Sus scrofa KPNA2 – Importin subunit alpha

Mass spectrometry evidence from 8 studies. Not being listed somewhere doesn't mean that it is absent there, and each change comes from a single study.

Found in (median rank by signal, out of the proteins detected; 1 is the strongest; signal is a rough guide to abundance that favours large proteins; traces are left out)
IPEC-J2 cells (Sus scrofa with Salmonella enterica) — #540 of 2100 (1 study)
IPEC-J2 cells — #630 of 2000 (1 study)
anterior pituitary cells — #1500 of 6400 (1 study)
pancreatic ductal organoids — #2000 of 8300 (1 study)
pancreas — #2000 of 6000 (1 study)
liver — #1900 of 5600 (1 study)
proximal colon — #1900 of 3500 (1 study)
distal colon — #2100 of 3200 (1 study)
lung — #3000 of 6100 (1 study)
cecum — #2400 of 3500 (1 study)
granulosa cells — #2800 of 4300 (1 study)

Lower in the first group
born to hyperglycemic mothers vs born to normoglycemic mothers — liver of 3-day-old wild-type piglets — 1.6-fold (n=9)

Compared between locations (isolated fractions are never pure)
jejunum vs proximal colon — gastrointestinal mucus of adult pig — 1.4-fold lower (n=3)